**Protein abundance in wild-type human HEK293 cells grown on galactose (rows 1–224 of 4048)**

Whole-cell proteome of unmodified HEK293 human embryonic kidney cells, mock-transfected and grown in galactose instead of glucose. Galactose forces cells to make most of their ATP by mitochondrial oxidative phosphorylation, so mitochondrial defects show up more clearly. These cells are the untreated reference for a study of the SARS-CoV-2 protein Orf9b and the mitochondrial import receptor TOM70.

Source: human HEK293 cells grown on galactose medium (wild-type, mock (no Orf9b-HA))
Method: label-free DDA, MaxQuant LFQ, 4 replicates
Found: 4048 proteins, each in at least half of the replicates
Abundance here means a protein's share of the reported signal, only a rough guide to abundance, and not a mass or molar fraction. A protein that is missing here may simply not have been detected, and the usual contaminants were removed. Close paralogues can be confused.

H2BC4/H2BC15/H2BC5/… Histone H2B type 1-C/E/F/G/I [P62807]  1.5%
H4C1 Histone H4 [P62805]  1.4%
H1-2 Histone H1.2 [P16403]  1.2%
H2AX/H2AC1 Histone H2AX [P16104]  1.2%
H2AC20/H2AC18 Histone H2A type 2-C [Q16777]  1.2%
H3C15 Histone H3.2 [Q71DI3]  0.92%
NPM1 Nucleophosmin [P06748]  0.68%
HNRNPA0 Heterogeneous nuclear ribonucleoprotein A0 [Q13151]  0.66%
ACTG1 Actin, cytoplasmic 2 [P63261]  0.62%
HMGN3 High mobility group nucleosome-binding domain-containing protein 3 [Q15651]  0.58%
HNRNPA2B1 Heterogeneous nuclear ribonucleoproteins A2/B1 [P22626]  0.57%
HNRNPA1/HNRNPA1L2 Heterogeneous nuclear ribonucleoprotein A1 [P09651]  0.52%
RPS27A/UBB/UBC Ubiquitin-ribosomal protein eS31 fusion protein [P62979]  0.51%
TRMT112 Multifunctional methyltransferase subunit TRM112-like protein [Q9UI30]  0.5%
HSPD1 60 kDa heat shock protein, mitochondrial [P10809]  0.49%
EEF1A1/EEF1A1P5 Elongation factor 1-alpha 1 [P68104]  0.48%
GAPDH Glyceraldehyde-3-phosphate dehydrogenase [P04406]  0.46%
VIM Vimentin [P08670]  0.44%
HNRNPC Heterogeneous nuclear ribonucleoproteins C1/C2 [P07910]  0.41%
TUBB4B Tubulin beta-4B chain [P68371]  0.39%
HNRNPU Heterogeneous nuclear ribonucleoprotein U [Q00839]  0.38%
ACTC1/ACTA1 Actin, alpha cardiac muscle 1 [P68032]  0.38%
SLC25A6 ADP/ATP translocase 3 [P12236]  0.38%
CALR Calreticulin [P27797]  0.36%
SHMT2 Serine hydroxymethyltransferase, mitochondrial [P34897]  0.34%
H2BC21/H2BC3 Histone H2B type 2-E [Q16778]  0.34%
HSP90B1 Endoplasmin [P14625]  0.33%
HSPA5 Endoplasmic reticulum chaperone BiP [P11021]  0.33%
NONO Non-POU domain-containing octamer-binding protein [Q15233]  0.32%
HSP90AA1 Heat shock protein HSP 90-alpha [P07900]  0.32%
HSPA1B/HSPA1A Heat shock 70 kDa protein 1B [P0DMV9]  0.31%
SFPQ Splicing factor, proline- and glutamine-rich [P23246]  0.29%
C1QBP Complement component 1 Q subcomponent-binding protein, mitochondrial [Q07021]  0.29%
HSPA9 Stress-70 protein, mitochondrial [P38646]  0.28%
ENO1 Alpha-enolase [P06733]  0.27%
H2AZ2/H2AZ1 Histone H2A.V [Q71UI9]  0.26%
HNRNPM Heterogeneous nuclear ribonucleoprotein M [P52272]  0.26%
H2AC21 Histone H2A type 2-B [Q8IUE6]  0.25%
MDH2 Malate dehydrogenase, mitochondrial [P40926]  0.25%
RAN GTP-binding nuclear protein Ran [P62826]  0.25%
NCL Nucleolin [P19338]  0.24%
YWHAE 14-3-3 protein epsilon [P62258]  0.24%
CANX Calnexin [P27824]  0.24%
HNRNPA3 Heterogeneous nuclear ribonucleoprotein A3 [P51991]  0.24%
ATP5F1B ATP synthase F(1) complex subunit beta, mitochondrial [P06576]  0.23%
TUBA1B Tubulin alpha-1B chain [P68363]  0.23%
PPIA Peptidyl-prolyl cis-trans isomerase A [P62937]  0.23%
PRDX1 Peroxiredoxin-1 [Q06830]  0.23%
HNRNPK Heterogeneous nuclear ribonucleoprotein K [P61978]  0.23%
ATP5F1A ATP synthase F(1) complex subunit alpha, mitochondrial [P25705]  0.22%
SET/SETSIP Protein SET [Q01105]  0.21%
ANKLE2 Ankyrin repeat and LEM domain-containing protein 2 [Q86XL3]  0.21%
HSPE1 10 kDa heat shock protein, mitochondrial [P61604]  0.2%
MIF Macrophage migration inhibitory factor [P14174]  0.2%
LDHA L-lactate dehydrogenase A chain [P00338]  0.2%
PLXNA1 Plexin-A1 [Q9UIW2]  0.2%
HNRNPH1 Heterogeneous nuclear ribonucleoprotein H [P31943]  0.2%
CKB Creatine kinase B-type [P12277]  0.2%
HNRNPDL Heterogeneous nuclear ribonucleoprotein D-like [O14979]  0.2%
PHB2 Prohibitin-2 [Q99623]  0.2%
PDIA4 Protein disulfide-isomerase A4 [P13667]  0.2%
HSP90AB1 Heat shock protein HSP 90-beta [P08238]  0.2%
PDIA3 Protein disulfide-isomerase A3 [P30101]  0.19%
ERH Enhancer of rudimentary homolog [P84090]  0.19%
HNRNPL Heterogeneous nuclear ribonucleoprotein L [P14866]  0.19%
GOT2 Aspartate aminotransferase, mitochondrial [P00505]  0.19%
SLC25A3 Solute carrier family 25 member 3 [Q00325]  0.19%
RBMX RNA-binding motif protein, X chromosome [P38159]  0.18%
TUFM Elongation factor Tu, mitochondrial [P49411]  0.18%
PKM Pyruvate kinase PKM [P14618]  0.18%
HNRNPD Heterogeneous nuclear ribonucleoprotein D0 [Q14103]  0.18%
LDHB L-lactate dehydrogenase B chain [P07195]  0.18%
PRDX3 Thioredoxin-dependent peroxide reductase, mitochondrial [P30048]  0.18%
LMNB1 Lamin-B1 [P20700]  0.17%
PTMA Prothymosin alpha [P06454]  0.17%
DHX9 ATP-dependent RNA helicase A [Q08211]  0.17%
TPI1 Triosephosphate isomerase [P60174]  0.17%
PPIB Peptidyl-prolyl cis-trans isomerase B [P23284]  0.17%
DDX21 Nucleolar RNA helicase 2 [Q9NR30]  0.17%
RPL15 Large ribosomal subunit protein eL15 [P61313]  0.17%
ALDOA Fructose-bisphosphate aldolase A [P04075]  0.17%
PRDX4 Peroxiredoxin-4 [Q13162]  0.17%
BANF1 Barrier-to-autointegration factor [O75531]  0.16%
DDX5 Probable ATP-dependent RNA helicase DDX5 [P17844]  0.16%
PDIA6 Protein disulfide-isomerase A6 [Q15084]  0.16%
SOD1 Superoxide dismutase [Cu-Zn] [P00441]  0.16%
PHB1 Prohibitin 1 [P35232]  0.16%
COX5A Cytochrome c oxidase subunit 5A, mitochondrial [P20674]  0.16%
PRKCSH Glucosidase 2 subunit beta [P14314]  0.16%
HNRNPR Heterogeneous nuclear ribonucleoprotein R [O43390]  0.16%
PPIF Peptidyl-prolyl cis-trans isomerase F, mitochondrial [P30405]  0.16%
COX4I1 Cytochrome c oxidase subunit 4 isoform 1, mitochondrial [P13073]  0.16%
SARS2 Serine--tRNA ligase, mitochondrial [Q9NP81]  0.16%
COX5B Cytochrome c oxidase subunit 5B, mitochondrial [P10606]  0.15%
HSPA8 Heat shock cognate 71 kDa protein [P11142]  0.15%
PTBP1 Polypyrimidine tract-binding protein 1 [P26599]  0.15%
TUBB2B Tubulin beta-2B chain [Q9BVA1]  0.15%
EEF2 Elongation factor 2 [P13639]  0.15%
LPCAT2 Lysophosphatidylcholine acyltransferase 2 [Q7L5N7]  0.15%
ANXA2/ANXA2P2 Annexin A2 [P07355]  0.15%
SRSF3 Serine/arginine-rich splicing factor 3 [P84103]  0.15%
VDAC1 Non-selective voltage-gated ion channel VDAC1 [P21796]  0.15%
PARP1 Poly [ADP-ribose] polymerase 1 [P09874]  0.14%
VDAC2 Non-selective voltage-gated ion channel VDAC2 [P45880]  0.14%
NME1 Nucleoside diphosphate kinase A [P15531]  0.14%
CS Citrate synthase, mitochondrial [O75390]  0.14%
EIF5A/EIF5AL1 Eukaryotic translation initiation factor 5A-1 [P63241]  0.14%
RPL7A Large ribosomal subunit protein eL8 [P62424]  0.14%
MRPL12 Large ribosomal subunit protein bL12m [P52815]  0.14%
MATR3 Matrin-3 [P43243]  0.14%
P4HB Protein disulfide-isomerase [P07237]  0.14%
PFN1 Profilin-1 [P07737]  0.14%
RPLP2 Large ribosomal subunit protein P2 [P05387]  0.14%
KHDRBS1 KH domain-containing, RNA-binding, signal transduction-associated protein 1 [Q07666]  0.14%
TXN Thioredoxin [P10599]  0.14%
FBL rRNA 2'-O-methyltransferase fibrillarin [P22087]  0.14%
NME2/NME2P1 Nucleoside diphosphate kinase B [P22392]  0.13%
PGRMC1 Membrane-associated progesterone receptor component 1 [O00264]  0.13%
RPL11 Large ribosomal subunit protein uL5 [P62913]  0.13%
LRRC59 Leucine-rich repeat-containing protein 59 [Q96AG4]  0.13%
ILF2 Interleukin enhancer-binding factor 2 [Q12905]  0.13%
RPL4 Large ribosomal subunit protein uL4 [P36578]  0.13%
RPL37A Large ribosomal subunit protein eL43 [P61513]  0.13%
TRAP1 Heat shock protein 75 kDa, mitochondrial [Q12931]  0.13%
TUBB Tubulin beta chain [P07437]  0.13%
SRSF7 Serine/arginine-rich splicing factor 7 [Q16629]  0.13%
RPL6 Large ribosomal subunit protein eL6 [Q02878]  0.13%
INA Alpha-internexin [Q16352]  0.12%
RPL23A Large ribosomal subunit protein uL23 [P62750]  0.12%
STMN1 Stathmin [P16949]  0.12%
MACROH2A1 Core histone macro-H2A.1 [O75367]  0.12%
SUMO2/SUMO4 Small ubiquitin-related modifier 2 [P61956]  0.12%
RPL5 Large ribosomal subunit protein uL18 [P46777]  0.12%
DDX39B Spliceosome RNA helicase DDX39B [Q13838]  0.12%
EIF4A1 Eukaryotic initiation factor 4A-I [P60842]  0.12%
PCBP2 Poly(rC)-binding protein 2 [Q15366]  0.12%
YWHAZ 14-3-3 protein zeta/delta [P63104]  0.12%
CFL2 Cofilin-2 [Q9Y281]  0.12%
RPLP1 Large ribosomal subunit protein P1 [P05386]  0.12%
RPS7 Small ribosomal subunit protein eS7 [P62081]  0.12%
ELAVL1 ELAV-like protein 1 [Q15717]  0.11%
RPS11 Small ribosomal subunit protein uS17 [P62280]  0.11%
ILF3 Interleukin enhancer-binding factor 3 [Q12906]  0.11%
RPS5 Small ribosomal subunit protein uS7 [P46782]  0.11%
SNU13 NHP2-like protein 1 [P55769]  0.11%
RPL3 Large ribosomal subunit protein uL3 [P39023]  0.11%
OAT Ornithine aminotransferase, mitochondrial [P04181]  0.11%
RPLP0/RPLP0P6 Large ribosomal subunit protein uL10 [P05388]  0.11%
RPL30 Large ribosomal subunit protein eL30 [P62888]  0.11%
SLC25A5 ADP/ATP translocase 2 [P05141]  0.11%
SRP72 Signal recognition particle subunit SRP72 [O76094]  0.11%
BCCIP BRCA2 and CDKN1A-interacting protein [Q9P287]  0.11%
SSBP1 Single-stranded DNA-binding protein, mitochondrial [Q04837]  0.11%
RPS14 Small ribosomal subunit protein uS11 [P62263]  0.11%
RPL35 Large ribosomal subunit protein uL29 [P42766]  0.11%
RPS3A Small ribosomal subunit protein eS1 [P61247]  0.11%
RPL18 Large ribosomal subunit protein eL18 [Q07020]  0.11%
CALM3/CALM2/CALM1 Calmodulin-3 [P0DP25]  0.1%
BCAP31 B-cell receptor-associated protein 31 [P51572]  0.1%
NDUFAB1 Acyl carrier protein, mitochondrial [O14561]  0.1%
NDUFA5 NADH dehydrogenase [ubiquinone] 1 alpha subcomplex subunit 5 [Q16718]  0.1%
RPL13 Large ribosomal subunit protein eL13 [P26373]  0.1%
PTGES3 Prostaglandin E synthase 3 [Q15185]  0.1%
RPL14 Large ribosomal subunit protein eL14 [P50914]  0.1%
RPSA Small ribosomal subunit protein uS2 [P08865]  0.1%
NOLC1 Nucleolar and coiled-body phosphoprotein 1 [Q14978]  0.1%
TRIM28 Transcription intermediary factor 1-beta [Q13263]  0.099%
ARID2 AT-rich interactive domain-containing protein 2 [Q68CP9]  0.098%
RPS9 Small ribosomal subunit protein uS4 [P46781]  0.097%
GANAB Neutral alpha-glucosidase AB [Q14697]  0.097%
RPL28 Large ribosomal subunit protein eL28 [P46779]  0.097%
RPL8 Large ribosomal subunit protein uL2 [P62917]  0.097%
ATP5PB ATP synthase peripheral stalk subunit b, mitochondrial [P24539]  0.097%
RAB6A Ras-related protein Rab-6A [P20340]  0.097%
FUS RNA-binding protein FUS [P35637]  0.097%
ALG3 Dol-P-Man:Man(5)GlcNAc(2)-PP-Dol alpha-1,3-mannosyltransferase [Q92685]  0.097%, found in 2 of 4
SLC25A1 Tricarboxylate transport protein, mitochondrial [P53007]  0.097%
TMPO Lamina-associated polypeptide 2, isoform alpha [P42166]  0.097%
PCBP1 Poly(rC)-binding protein 1 [Q15365]  0.096%
AK2 Adenylate kinase 2, mitochondrial [P54819]  0.096%
ECHS1 Enoyl-CoA hydratase, mitochondrial [P30084]  0.096%
ATP5IF1 ATPase inhibitor, mitochondrial [Q9UII2]  0.096%
ATP5F1D ATP synthase F(1) complex subunit delta, mitochondrial [P30049]  0.095%
ALYREF THO complex subunit 4 [Q86V81]  0.095%
PRPF19 Pre-mRNA-processing factor 19 [Q9UMS4]  0.095%
RPL12 Large ribosomal subunit protein uL11 [P30050]  0.095%
SNRPD1 Small nuclear ribonucleoprotein Sm D1 [P62314]  0.094%
GATD3 Glutamine amidotransferase-like class 1 domain-containing protein 3, mitochondrial [P0DPI2]  0.094%
RBM14 RNA-binding protein 14 [Q96PK6]  0.094%
RPL27 Large ribosomal subunit protein eL27 [P61353]  0.093%
HACD3 Very-long-chain (3R)-3-hydroxyacyl-CoA dehydratase 3 [Q9P035]  0.093%
TOP2B DNA topoisomerase 2-beta [Q02880]  0.093%
UCHL1 Ubiquitin carboxyl-terminal hydrolase isozyme L1 [P09936]  0.093%
RPL23 Large ribosomal subunit protein uL14 [P62829]  0.093%
H1-10 Histone H1.10 [Q92522]  0.093%
CFL1 Cofilin-1 [P23528]  0.092%
ETFA Electron transfer flavoprotein subunit alpha, mitochondrial [P13804]  0.092%
MTHFD1L Monofunctional C1-tetrahydrofolate synthase, mitochondrial [Q6UB35]  0.092%
HNRNPH3 Heterogeneous nuclear ribonucleoprotein H3 [P31942]  0.092%
RPS18 Small ribosomal subunit protein uS13 [P62269]  0.091%
ALDH18A1 Delta-1-pyrroline-5-carboxylate synthase [P54886]  0.091%
SNRPG/SNRPGP15 Small nuclear ribonucleoprotein G [P62308]  0.091%
RAB4A Ras-related protein Rab-4A [P20338]  0.091%
HMGA1 High mobility group protein HMG-I/HMG-Y [P17096]  0.09%
SNRPB/SNRPN Small nuclear ribonucleoprotein-associated proteins B and B' [P14678]  0.09%
RPN2 Dolichyl-diphosphooligosaccharide--protein glycosyltransferase subunit 2 [P04844]  0.09%
RPN1 Dolichyl-diphosphooligosaccharide--protein glycosyltransferase subunit 1 [P04843]  0.089%
RSL1D1 Ribosomal L1 domain-containing protein 1 [O76021]  0.089%
RPS13 Small ribosomal subunit protein uS15 [P62277]  0.089%
RPS10 Small ribosomal subunit protein eS10 [P46783]  0.088%
RPL22 Large ribosomal subunit protein eL22 [P35268]  0.088%
ARF4 ADP-ribosylation factor 4 [P18085]  0.087%
DYNLL1 Dynein light chain 1, cytoplasmic [P63167]  0.087%
HINT1 Adenosine 5'-monophosphoramidase HINT1 [P49773]  0.087%
RPL34 Large ribosomal subunit protein eL34 [P49207]  0.086%
TIMM13 Mitochondrial import inner membrane translocase subunit Tim13 [Q9Y5L4]  0.086%
RPS20 Small ribosomal subunit protein uS10 [P60866]  0.085%
RPL32 Large ribosomal subunit protein eL32 [P62910]  0.085%
RPS3 Small ribosomal subunit protein uS3 [P23396]  0.084%
ATP5PO ATP synthase peripheral stalk subunit OSCP, mitochondrial [P48047]  0.084%
BCLAF1 Bcl-2-associated transcription factor 1 [Q9NYF8]  0.084%
RPS4X Small ribosomal subunit protein eS4, X isoform [P62701]  0.084%
DLD Dihydrolipoyl dehydrogenase, mitochondrial [P09622]  0.083%
EIF4A3 Eukaryotic initiation factor 4A-III [P38919]  0.083%

Core histones, nucleophosmin and several hnRNPs are among the most intense proteins, alongside actin, GAPDH, vimentin and chaperones such as HSP60, BiP and endoplasmin, as expected for a proliferating cell line. Mitochondrial proteins such as HSPD1, SHMT2, MDH2, ATP5F1B and the ADP/ATP translocase SLC25A6 are prominent, which fits cells relying on respiration.